TG 14:0_16:1_18:2

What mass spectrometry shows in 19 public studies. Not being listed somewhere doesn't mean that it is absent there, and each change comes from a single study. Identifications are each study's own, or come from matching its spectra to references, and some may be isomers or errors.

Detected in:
blood plasma (Homo sapiens); 2 studies
heart (Mus musculus); 2 studies
blood plasma (Mus musculus); 2 studies
blood serum (Mus musculus); 2 studies
lung (Mus musculus); 2 studies
liver (Mus musculus); 2 studies
dedifferentiated liposarcoma cells (Homo sapiens); 1 study
MIA PaCa-2 cells (Homo sapiens); 1 study
PANC-1 cells (Homo sapiens); 1 study
adrenal gland (Mus musculus); 1 study
brown adipose tissue (Mus musculus); 1 study
eye (Mus musculus); 1 study
kidney (Mus musculus); 1 study
skeletal muscle (Mus musculus); 1 study
small intestine (Mus musculus); 1 study
testis (Mus musculus); 1 study
lung (Mus musculus with Mycobacterium tuberculosis); 1 study
adipose tissue (Mus musculus); 1 study
inguinal adipose tissue (Mus musculus); 1 study
perigonadal adipose tissue (Mus musculus); 1 study
liver tumor (Mus musculus); 1 study
pancreatic tumor cancer cells (Mus musculus); 1 study
brain (Mus musculus); 1 study

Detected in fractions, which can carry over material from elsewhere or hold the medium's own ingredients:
heart, mitochondria (Mus musculus); 1 study
skeletal muscle, mitochondria (Mus musculus); 1 study
blood plasma, lipoprotein fractions (Mus musculus); 1 study

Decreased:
blood plasma of adult male FVB/N mice | swim training (4 weeks) vs non-swimming | 1.8-fold (n=6)